Title: Peptide differences between motilin-expressing M-cells and other cells sorted from human duodenal organoids

Human duodenal organoids carrying a Venus fluorescent reporter in the motilin gene were dissociated and sorted into Venus-positive motilin-producing M-cells and Venus-negative cells, which are mostly other intestinal epithelial cells. Both populations were analysed by peptidomics, which detects naturally processed peptides such as gut hormones without enzymatic digestion.

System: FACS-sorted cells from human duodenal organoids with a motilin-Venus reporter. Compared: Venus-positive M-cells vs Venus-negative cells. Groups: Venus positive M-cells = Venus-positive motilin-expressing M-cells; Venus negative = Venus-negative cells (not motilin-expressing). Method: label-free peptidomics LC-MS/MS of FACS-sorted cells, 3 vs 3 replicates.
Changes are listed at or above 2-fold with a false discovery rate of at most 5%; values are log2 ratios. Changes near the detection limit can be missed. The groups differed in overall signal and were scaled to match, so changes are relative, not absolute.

Of 67 proteins compared, 4 were higher and 2 lower in “Venus positive M-cells” than in “Venus negative”.

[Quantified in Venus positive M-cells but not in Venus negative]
gene	protein_id	replicates_detected
MLN	P12872	3/3
GHRL	Q9UBU3	3/3
CCK	P06307	3/3
PYY	P10082	3/3

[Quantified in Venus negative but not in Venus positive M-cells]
gene	protein_id	replicates_detected
TMSB10	P63313	3/3
GIP	P09681	3/3

Motilin, ghrelin, cholecystokinin and peptide YY were detected only in the M-cell fraction, consistent with these hormones being co-produced in the same cells. GIP was detected only in the negative fraction, pointing to a separate GIP-producing K-cell population. These are detection differences from few peptide spectra, so small shifts in lower-abundance peptides are not well resolved. The replicates are repeat sorts from one clonal gene-edited organoid line, not separate donors.